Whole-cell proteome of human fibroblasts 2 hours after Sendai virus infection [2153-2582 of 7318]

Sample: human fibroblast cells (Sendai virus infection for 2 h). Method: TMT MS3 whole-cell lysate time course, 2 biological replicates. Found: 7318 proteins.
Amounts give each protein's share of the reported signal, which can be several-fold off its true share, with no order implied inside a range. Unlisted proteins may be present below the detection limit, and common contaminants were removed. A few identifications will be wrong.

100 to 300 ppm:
- AARS2, Alanine--tRNA ligase, mitochondrial
- ABR, Active breakpoint cluster region-related protein
- ACBD5, Acyl-CoA-binding domain-containing protein 5
- ACOT2, Acyl-coenzyme A thioesterase 2, mitochondrial
- ACOX3, Peroxisomal acyl-coenzyme A oxidase 3
- ACTR10, Actin-related protein 10
- ADI1, Acireductone dioxygenase
- AGFG1, Arf-GAP domain and FG repeat-containing protein 1
- AGO2, Protein argonaute-2
- AGRN, Agrin
- AIDA, Axin interactor, dorsalization-associated protein
- AKAP8L, A-kinase anchor protein 8-like
- AKR7A2, Aflatoxin B1 aldehyde reductase member 2
- AKT1, RAC-alpha serine/threonine-protein kinase
- AKT2, RAC-beta serine/threonine-protein kinase
- ALDH2, Aldehyde dehydrogenase, mitochondrial
- ALDH4A1, Delta-1-pyrroline-5-carboxylate dehydrogenase, mitochondrial
- AMOTL2, Angiomotin-like protein 2
- ANKLE2, Ankyrin repeat and LEM domain-containing protein 2
- ANKMY2, Ankyrin repeat and MYND domain-containing protein 2
- ANKRD44, Serine/threonine-protein phosphatase 6 regulatory ankyrin repeat subunit B
- AP3S1, AP-3 complex subunit sigma-1
- APAF1, Apoptotic protease-activating factor 1
- APP, Amyloid-beta precursor protein
- ARAP1, Arf-GAP with Rho-GAP domain, ANK repeat and PH domain-containing protein 1
- ARFGAP1, ADP-ribosylation factor GTPase-activating protein 1
- ARHGAP10, Rho GTPase-activating protein 10
- ARHGAP12, Rho GTPase-activating protein 12
- ARID1B, AT-rich interactive domain-containing protein 1B
- ARID4B, AT-rich interactive domain-containing protein 4B
- ARMT1, Damage-control phosphatase ARMT1
- ARPC5L, Actin-related protein 2/3 complex subunit 5-like protein
- ASH2L, Set1/Ash2 histone methyltransferase complex subunit ASH2
- ATAD3A, ATPase family AAA domain-containing protein 3A
- ATP6V0D1, V-type proton ATPase subunit d 1
- ATP6V1D, V-type proton ATPase subunit D
- AVEN, Cell death regulator Aven
- BACH1, Transcription regulator protein BACH1
- BAG5, BAG family molecular chaperone regulator 5
- BAIAP2, BAR/IMD domain-containing adapter protein 2
- BCAT2, Branched-chain-amino-acid aminotransferase, mitochondrial
- BCL9L, B-cell CLL/lymphoma 9-like protein
- BCR, Breakpoint cluster region protein
- BLVRA, Biliverdin reductase A
- BMP1, Bone morphogenetic protein 1
- BPGM, Bisphosphoglycerate mutase
- BSG, Basigin
- BTAF1, TATA-binding protein-associated factor 172
- CALCOCO2, Calcium-binding and coiled-coil domain-containing protein 2
- CAND2, Cullin-associated NEDD8-dissociated protein 2
- CAPN7, Calpain-7
- CAPZA2, F-actin-capping protein subunit alpha-2
- CBFB, Core-binding factor subunit beta
- CC2D1B, Coiled-coil and C2 domain-containing protein 1B
- CCDC186, Coiled-coil domain-containing protein 186
- CCDC80, Coiled-coil domain-containing protein 80
- CCDC9, Coiled-coil domain-containing protein 9
- CDC42, Cell division control protein 42 homolog
- CDC42EP3, Cdc42 effector protein 3
- CEP131, Centrosomal protein of 131 kDa
- CEP97, Centrosomal protein of 97 kDa
- CERT1, Ceramide transfer protein
- CHCHD3, MICOS complex subunit MIC19
- CHD1, Chromodomain-helicase-DNA-binding protein 1
- CHD1L, Chromodomain-helicase-DNA-binding protein 1-like
- CHMP1A, Charged multivesicular body protein 1a
- CHMP1B, Charged multivesicular body protein 1b
- CHMP2A, Charged multivesicular body protein 2a
- CLCC1, Chloride channel CLIC-like protein 1
- CLPTM1, Putative lipid scramblase CLPTM1
- CLTB, Clathrin light chain B
- CNOT3, CCR4-NOT transcription complex subunit 3
- CNP, 2',3'-cyclic-nucleotide 3'-phosphodiesterase
- COL2A1, Collagen alpha-1(II) chain
- COMMD9, COMM domain-containing protein 9
- COPZ1, Coatomer subunit zeta-1
- CPNE1, Copine-1
- CPNE2, Copine-2
- CPSF7, Cleavage and polyadenylation specificity factor subunit 7
- CPT2, Carnitine O-palmitoyltransferase 2, mitochondrial
- CRKL, Crk-like protein
- CRNKL1, Crooked neck-like protein 1
- CSNK2A2, Casein kinase II subunit alpha'
- CSNK2B, Casein kinase II subunit beta
- CSTF3, Cleavage stimulation factor subunit 3
- CTCF, Transcriptional repressor CTCF
- CTNNA2, Catenin alpha-2
- CTR9, RNA polymerase-associated protein CTR9 homolog
- CYB5R2, NADH-cytochrome b5 reductase 2
- DAB2IP, Disabled homolog 2-interacting protein
- DARS2, Aspartate--tRNA ligase, mitochondrial
- DCAF1, DDB1- and CUL4-associated factor 1
- DCAF6, DDB1- and CUL4-associated factor 6
- DCTN3, Dynactin subunit 3
- DDX20, Probable ATP-dependent RNA helicase DDX20
- DDX41, Probable ATP-dependent RNA helicase DDX41
- DDX47, Probable ATP-dependent RNA helicase DDX47
- DDX50, ATP-dependent RNA helicase DDX50
- DENND10, DENN domain-containing protein 10
- DENND1A, DENN domain-containing protein 1A
- DENND3, DENN domain-containing protein 3
- DLAT, Dihydrolipoyllysine-residue acetyltransferase component of pyruvate dehydrogenase complex, mitochondrial
- DLG1, Disks large homolog 1
- DMAP1, DNA methyltransferase 1-associated protein 1
- DNAJC6, Auxilin
- DNM1, Dynamin-1
- DOP1B, Protein DOP1B
- DPF2, Zinc finger protein ubi-d4
- DSE, Dermatan-sulfate epimerase
- EBNA1BP2, Probable rRNA-processing protein EBP2
- ECH1, Delta(3,5)-Delta(2,4)-dienoyl-CoA isomerase, mitochondrial
- ECHDC1, Ethylmalonyl-CoA decarboxylase
- EFR3A, Protein EFR3 homolog A
- EIF1AX, Eukaryotic translation initiation factor 1A, X-chromosomal
- EIF6, Eukaryotic translation initiation factor 6
- ELAVL1, ELAV-like protein 1
- ENO2, Gamma-enolase
- ENSA, Alpha-endosulfine
- ERCC5, DNA excision repair protein ERCC-5
- ERCC6L, DNA excision repair protein ERCC-6-like
- ESYT2, Extended synaptotagmin-2
- EXD2, Exonuclease 3'-5' domain-containing protein 2
- FABP5, Fatty acid-binding protein 5
- FAH, Fumarylacetoacetase
- FAM177A1, Protein FAM177A1
- FARSA, Phenylalanine--tRNA ligase alpha subunit
- FIP1L1, Pre-mRNA 3'-end-processing factor FIP1
- FRMD4A, FERM domain-containing protein 4A
- FRMD6, FERM domain-containing protein 6
- GALNT5, Polypeptide N-acetylgalactosaminyltransferase 5
- GATD3, Glutamine amidotransferase-like class 1 domain-containing protein 3, mitochondrial
- GGH, Gamma-glutamyl hydrolase
- GIPC1, PDZ domain-containing protein GIPC1
- GIT1, ARF GTPase-activating protein GIT1
- GIT2, ARF GTPase-activating protein GIT2
- GMPPA, Mannose-1-phosphate guanylyltransferase regulatory subunit alpha
- GMPPB, Mannose-1-phosphate guanylyltransferase catalytic subunit beta
- GMPR2, GMP reductase 2
- GNL1, Guanine nucleotide-binding protein-like 1
- GNPAT, Dihydroxyacetone phosphate acyltransferase
- GOLGA1, Golgin subfamily A member 1
- GPHN, Gephyrin
- GPX8, Probable glutathione peroxidase 8
- GRAMD2B, GRAM domain-containing protein 2B
- GRB2, Growth factor receptor-bound protein 2
- GTF2E2, Transcription initiation factor IIE subunit beta
- GTF2F1, General transcription factor IIF subunit 1
- GTF3C4, General transcription factor 3C polypeptide 4
- H1-0, Histone H1.0
- HABP4, Intracellular hyaluronan-binding protein 4
- HDAC1, Histone deacetylase 1
- HDAC5, Histone deacetylase 5
- HMBS, Porphobilinogen deaminase
- HMGCS1, Hydroxymethylglutaryl-CoA synthase, cytoplasmic
- HMGN1, Non-histone chromosomal protein HMG-14
- HMGN5, High mobility group nucleosome-binding domain-containing protein 5
- HPRT1, Hypoxanthine-guanine phosphoribosyltransferase
- HSPA12A, Heat shock 70 kDa protein 12A
- HSPA14, Heat shock 70 kDa protein 14
- HTATIP2, Protein HTATIP2
- IBTK, Inhibitor of Bruton tyrosine kinase
- INPP5K, Inositol polyphosphate 5-phosphatase K
- INTS13, Integrator complex subunit 13
- INTS6, Integrator complex subunit 6
- INTS9, Integrator complex subunit 9
- IPO4, Importin-4
- IQSEC2, IQ motif and SEC7 domain-containing protein 2
- IRF2BP1, Interferon regulatory factor 2-binding protein 1
- IRF2BP2, Interferon regulatory factor 2-binding protein 2
- ITGB3, Integrin beta-3
- ITPA, Inosine triphosphate pyrophosphatase
- ITSN2, Intersectin-2
- IVNS1ABP, Influenza virus NS1A-binding protein
- IWS1, Protein IWS1 homolog
- KIF11, Kinesin-like protein KIF11
- KIRREL1, Kin of IRRE-like protein 1
- KNL1, Outer kinetochore KNL1 complex subunit KNL1
- KRI1, Protein KRI1 homolog
- KRR1, KRR1 small subunit processome component homolog
- LAS1L, Ribosomal biogenesis protein LAS1L
- LDLR, Low-density lipoprotein receptor
- LEMD2, LEM domain-containing protein 2
- LIG1, DNA ligase 1
- LRRC41, Leucine-rich repeat-containing protein 41
- LSM14A, Protein LSM14 homolog A
- LUC7L, Putative RNA-binding protein Luc7-like 1
- LZTS2, Leucine zipper putative tumor suppressor 2
- MAGOHB, Protein mago nashi homolog 2
- MAP2K1, Dual specificity mitogen-activated protein kinase kinase 1
- MAP4K5, Mitogen-activated protein kinase kinase kinase kinase 5
- MAPK14, Mitogen-activated protein kinase 14
- MARK2, Serine/threonine-protein kinase MARK2
- MAT2B, Methionine adenosyltransferase 2 subunit beta
- MBNL1, Muscleblind-like protein 1
- MCCC2, Methylcrotonoyl-CoA carboxylase beta chain, mitochondrial
- MCTS1, Malignant T-cell-amplified sequence 1
- MED1, Mediator of RNA polymerase II transcription subunit 1
- MED12, Mediator of RNA polymerase II transcription subunit 12
- MED16, Mediator of RNA polymerase II transcription subunit 16
- MET, Hepatocyte growth factor receptor
- METAP1, Methionine aminopeptidase 1
- MGMT, Methylated-DNA--protein-cysteine methyltransferase
- MMUT, Methylmalonyl-CoA mutase, mitochondrial
- MRPL1, Large ribosomal subunit protein uL1m
- MRPL15, Large ribosomal subunit protein uL15m
- MRPL24, Large ribosomal subunit protein uL24m
- MRPL47, Large ribosomal subunit protein uL29m
- MRPL48, Large ribosomal subunit protein mL48
- MRPS22, Small ribosomal subunit protein mS22
- MRPS5, Small ribosomal subunit protein uS5m
- MRPS9, Small ribosomal subunit protein uS9m
- MTAP, S-methyl-5'-thioadenosine phosphorylase
- MXRA7, Matrix-remodeling-associated protein 7
- MYO9A, Unconventional myosin-IXa
- NAB2, NGFI-A-binding protein 2
- NAPRT, Nicotinate phosphoribosyltransferase
- NCEH1, Neutral cholesterol ester hydrolase 1
- NDUFA7, NADH dehydrogenase [ubiquinone] 1 alpha subcomplex subunit 7
- NDUFS2, NADH dehydrogenase [ubiquinone] iron-sulfur protein 2, mitochondrial
- NDUFV2, NADH dehydrogenase [ubiquinone] flavoprotein 2, mitochondrial
- NF2, Merlin
- NFAT5, Nuclear factor of activated T-cells 5
- NFIC, Nuclear factor 1 C-type
- NGLY1, Peptide-N(4)-(N-acetyl-beta-glucosaminyl)asparagine amidase
- NLN, Neurolysin, mitochondrial
- NOC2L, Nucleolar complex protein 2 homolog
- NOL11, Nucleolar protein 11
- NOL6, Nucleolar protein 6
- NRAS, GTPase NRas
- NSD3, Histone-lysine N-methyltransferase NSD3
- NUB1, NEDD8 ultimate buster 1
- NUDT21, Cleavage and polyadenylation specificity factor subunit 5
- NUMB, Protein numb homolog
- NUP160, Nuclear pore complex protein Nup160
- NUP188, Nucleoporin NUP188
- NUP85, Nuclear pore complex protein Nup85
- OAS3, 2'-5'-oligoadenylate synthase 3
- OSBPL5, Oxysterol-binding protein-related protein 5
- OSBPL6, Oxysterol-binding protein-related protein 6
- OTUB1, Ubiquitin thioesterase OTUB1
- OXSR1, Serine/threonine-protein kinase OSR1
- PAF1, RNA polymerase II-associated factor 1 homolog
- PANK4, 4'-phosphopantetheine phosphatase
- PARN, Poly(A)-specific ribonuclease PARN
- PARP9, Protein mono-ADP-ribosyltransferase PARP9
- PATL1, Protein PAT1 homolog 1
- PAWR, PRKC apoptosis WT1 regulator protein
- PCID2, PCI domain-containing protein 2
- PDAP1, 28 kDa heat- and acid-stable phosphoprotein
- PDCD4, Programmed cell death protein 4
- PDE12, 2',5'-phosphodiesterase 12
- PEA15, Astrocytic phosphoprotein PEA-15
- PEF1, Peflin
- PFDN1, Prefoldin subunit 1
- PFN2, Profilin-2
- PGRMC2, Membrane-associated progesterone receptor component 2
- PHF14, PHD finger protein 14
- PIGS, GPI-anchor transamidase component PIGS
- PIP5K1C, Phosphatidylinositol 4-phosphate 5-kinase type-1 gamma
- PKD2, Polycystin-2
- PLA2G4A, Cytosolic phospholipase A2
- PLEKHA5, Pleckstrin homology domain-containing family A member 5
- PMM2, Phosphomannomutase 2
- PMPCB, Mitochondrial-processing peptidase subunit beta
- PNKP, Bifunctional polynucleotide phosphatase/kinase
- POFUT2, GDP-fucose protein O-fucosyltransferase 2
- POLR3A, DNA-directed RNA polymerase III subunit RPC1
- PPIP5K2, Inositol hexakisphosphate and diphosphoinositol-pentakisphosphate kinase 2
- PPM1F, Protein phosphatase 1F
- PPP1R12C, Protein phosphatase 1 regulatory subunit 12C
- PPP2R5E, Serine/threonine-protein phosphatase 2A 56 kDa regulatory subunit epsilon isoform
- PPP3CA, Protein phosphatase 3 catalytic subunit alpha
- PPP3R1, Calcineurin subunit B type 1
- PPP4R3A, Serine/threonine-protein phosphatase 4 regulatory subunit 3A
- PRCP, Lysosomal Pro-X carboxypeptidase
- PRKAG1, 5'-AMP-activated protein kinase subunit gamma-1
- PRPSAP1, Phosphoribosyl pyrophosphate synthase-associated protein 1
- PSMB3, Proteasome subunit beta type-3
- PSMB4, Proteasome subunit beta type-4
- PSMD9, 26S proteasome non-ATPase regulatory subunit 9
- PSME3IP1, PSME3-interacting protein
- PTCD3, Small ribosomal subunit protein mS39
- PTGES3, Prostaglandin E synthase 3
- PTGS2, Prostaglandin G/H synthase 2
- PUS1, Pseudouridylate synthase 1 homolog
- PYCR1, Pyrroline-5-carboxylate reductase 1, mitochondrial
- RAB10, Ras-related protein Rab-10
- RAB11B, Ras-related protein Rab-11B
- RAB34, Ras-related protein Rab-34
- RAB3B, Ras-related protein Rab-3B
- RABEP2, Rab GTPase-binding effector protein 2
- RABL6, Rab-like protein 6
- RAD23B, UV excision repair protein RAD23 homolog B
- RAI1, Retinoic acid-induced protein 1
- RALBP1, RalA-binding protein 1
- RBCK1, RanBP-type and C3HC4-type zinc finger-containing protein 1
- RBM19, Probable RNA-binding protein 19
- RBM22, Pre-mRNA-splicing factor RBM22
- RBM27, RNA-binding protein 27
- RBM33, RNA-binding protein 33
- RBM39, RNA-binding protein 39
- RBM4, RNA-binding protein 4
- RCC1, Regulator of chromosome condensation
- REEP5, Receptor expression-enhancing protein 5
- REPS1, RalBP1-associated Eps domain-containing protein 1
- RNASEH2A, Ribonuclease H2 subunit A
- RPL19, Large ribosomal subunit protein eL19
- RPL38, Large ribosomal subunit protein eL38
- RPRD2, Regulation of nuclear pre-mRNA domain-containing protein 2
- RPS15, Small ribosomal subunit protein uS19
- RPS26, Small ribosomal subunit protein eS26
- RRAGC, Ras-related GTP-binding protein C
- RRM2, Ribonucleoside-diphosphate reductase subunit M2
- RRS1, Ribosome biogenesis regulatory protein homolog
- S100A13, Protein S100-A13
- SAMD9, Sterile alpha motif domain-containing protein 9
- SARNP, SAP domain-containing ribonucleoprotein
- SBNO1, Protein strawberry notch homolog 1
- SCAF4, SR-related and CTD-associated factor 4
- SCARB2, Lysosome membrane protein 2
- SEC23B, Protein transport protein Sec23B
- SELENBP1, Methanethiol oxidase
- SERPINB8, Serpin B8
- SFXN1, Sideroflexin-1
- SGPL1, Sphingosine-1-phosphate lyase 1
- SKIC8, Superkiller complex protein 8
- SLC12A4, Solute carrier family 12 member 4
- SLC12A6, Solute carrier family 12 member 6
- SLMAP, Sarcolemmal membrane-associated protein
- SMAP2, Stromal membrane-associated protein 2
- SMU1, WD40 repeat-containing protein SMU1
- SNX18, Sorting nexin-18
- SNX27, Sorting nexin-27
- SNX29, Sorting nexin-29
- SNX3, Sorting nexin-3
- SNX4, Sorting nexin-4
- SNX5, Sorting nexin-5
- SOS1, Son of sevenless homolog 1
- SPAG5, Sperm-associated antigen 5
- SPATS2, Spermatogenesis-associated serine-rich protein 2
- SPECC1, Cytospin-B
- SPTBN2, Spectrin beta chain, non-erythrocytic 2
- SPTBN4, Spectrin beta chain, non-erythrocytic 4
- SQSTM1, Sequestosome-1
- SRP14, Signal recognition particle 14 kDa protein
- SRPK2, SRSF protein kinase 2
- SRRM1, Serine/arginine repetitive matrix protein 1
- SRSF3, Serine/arginine-rich splicing factor 3
- SRSF5, Serine/arginine-rich splicing factor 5
- SRSF7, Serine/arginine-rich splicing factor 7
- STBD1, Starch-binding domain-containing protein 1
- STING1, Stimulator of interferon genes protein
- STK24, Serine/threonine-protein kinase 24
- STK3, Serine/threonine-protein kinase 3
- STRIP1, Striatin-interacting protein 1
- SYNJ1, Synaptojanin-1
- TACC2, Transforming acidic coiled-coil-containing protein 2
- TACC3, Transforming acidic coiled-coil-containing protein 3
- TAF7, Transcription initiation factor TFIID subunit 7
- TAX1BP1, Tax1-binding protein 1
- TBC1D23, TBC1 domain family member 23
- TBC1D8B, TBC1 domain family member 8B
- TCAF1, TRPM8 channel-associated factor 1
- TFAM, Transcription factor A, mitochondrial
- THYN1, Thymocyte nuclear protein 1
- TICAM2, TIR domain-containing adapter molecule 2
- TLR9, Toll-like receptor 9
- TMED9, Transmembrane emp24 domain-containing protein 9
- TMEM87A, Transmembrane protein 87A
- TNFRSF11B, Tumor necrosis factor receptor superfamily member 11B
- TOMM34, Mitochondrial import receptor subunit TOM34
- TP53BP2, Apoptosis-stimulating of p53 protein 2
- TP53I3, Quinone oxidoreductase PIG3
- TPMT, Thiopurine S-methyltransferase
- TPP1, Tripeptidyl-peptidase 1
- TRA2B, Transformer-2 protein homolog beta
- TRAPPC13, Trafficking protein particle complex subunit 13
- TRIM16, Tripartite motif-containing protein 16
- TRIM47, E3 ubiquitin-protein ligase TRIM47
- TRIM56, E3 ubiquitin-protein ligase TRIM56
- TRMT1, tRNA (guanine(26)-N(2))-dimethyltransferase
- TRMT10C, tRNA methyltransferase 10 homolog C
- TRPV2, Transient receptor potential cation channel subfamily V member 2
- TSFM, Elongation factor Ts, mitochondrial
- TTC4, Tetratricopeptide repeat protein 4
- TTLL12, Tubulin--tyrosine ligase-like protein 12
- TUBGCP2, Gamma-tubulin complex component 2
- U2AF2, Splicing factor U2AF 65 kDa subunit
- UBA3, NEDD8-activating enzyme E1 catalytic subunit
- UBA5, Ubiquitin-like modifier-activating enzyme 5
- UBA7, Ubiquitin-like modifier-activating enzyme 7
- UBE2K, Ubiquitin-conjugating enzyme E2 K
- UBE3C, Ubiquitin-protein ligase E3C
- UBLCP1, Ubiquitin-like domain-containing CTD phosphatase 1
- UBR7, Putative E3 ubiquitin-protein ligase UBR7
- UBXN1, UBX domain-containing protein 1
- UBXN4, UBX domain-containing protein 4
- UBXN7, UBX domain-containing protein 7
- UGGT2, UDP-glucose:glycoprotein glucosyltransferase 2
- UQCRB, Cytochrome b-c1 complex subunit 7
- USE1, Vesicle transport protein USE1
- USP34, Ubiquitin carboxyl-terminal hydrolase 34
- UTP25, U3 small nucleolar RNA-associated protein 25 homolog
- VAC14, Protein VAC14 homolog
- VASN, Vasorin
- VDAC3, Non-selective voltage-gated ion channel VDAC3
- VIRMA, Protein virilizer homolog
- VPS16, Vacuolar protein sorting-associated protein 16 homolog
- VPS26B, Vacuolar protein sorting-associated protein 26B
- VPS28, Vacuolar protein sorting-associated protein 28 homolog
- VPS36, Vacuolar protein-sorting-associated protein 36
- VPS41, Vacuolar protein sorting-associated protein 41 homolog
- VPS4A, Vacuolar protein sorting-associated protein 4A
- VPS52, Vacuolar protein sorting-associated protein 52 homolog
- VPS53, Vacuolar protein sorting-associated protein 53 homolog
- WASHC2C, WASH complex subunit 2C
- WDFY1, WD repeat and FYVE domain-containing protein 1
- WDR12, Ribosome biogenesis protein WDR12
- WDR33, pre-mRNA 3' end processing protein WDR33
- WDR47, WD repeat-containing protein 47
- WDR70, WD repeat-containing protein 70
- WDR75, WD repeat-containing protein 75
- WDR82, WD repeat-containing protein 82
- WTAP, Pre-mRNA-splicing regulator WTAP
- YY1, Transcriptional repressor protein YY1
- ZCCHC8, Zinc finger CCHC domain-containing protein 8
- ZFYVE1, Zinc finger FYVE domain-containing protein 1
- ZNF281, Zinc finger protein 281
- ZNF512, Zinc finger protein 512
- ZSWIM8, Zinc finger SWIM domain-containing protein 8